## Trs33 – Trafficking protein particle complex subunit 6B, Drosophila melanogaster

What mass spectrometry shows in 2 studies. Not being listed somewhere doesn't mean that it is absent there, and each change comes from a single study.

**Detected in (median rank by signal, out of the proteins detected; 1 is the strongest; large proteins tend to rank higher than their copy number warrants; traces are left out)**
- prepupa; rank 1800 of 6900 (1 study)

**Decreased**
- dissected guts of adult male Drosophila melanogaster | P. entomophila infection (6 h) vs uninfected | 1.7-fold (n=5)
- dissected guts of adult female Drosophila melanogaster | P. entomophila infection (16 h) vs uninfected | 2-fold (n=5)